Synaptojanin-2 (Synj2) in Rattus norvegicus [O55207]

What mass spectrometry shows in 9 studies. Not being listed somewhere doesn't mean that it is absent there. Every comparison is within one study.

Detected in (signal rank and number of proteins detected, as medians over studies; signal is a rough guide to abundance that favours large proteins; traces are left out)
  submandibular gland [rank 2600 of 4700 (1 study)]
  heart [rank 3700 of 6700 (1 study)]
  trigeminal ganglion [rank 3300 of 4800 (1 study)]
  spinal cord [rank 4100 of 6200 (3 studies, 3400 to 4200)]
  hippocampus [rank 5200 of 8900 (2 studies, 4500 to 6000)]

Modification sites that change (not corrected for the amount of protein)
  S1142 phosphorylation (O55207): differentiated rat L6 myotubes; aripiprazole vs untreated: quantified only in aripiprazole (n=4)
  S1142 phosphorylation (O55207): differentiated rat L6 myotubes; hyperosmotic stress vs untreated: 3x higher (n=3)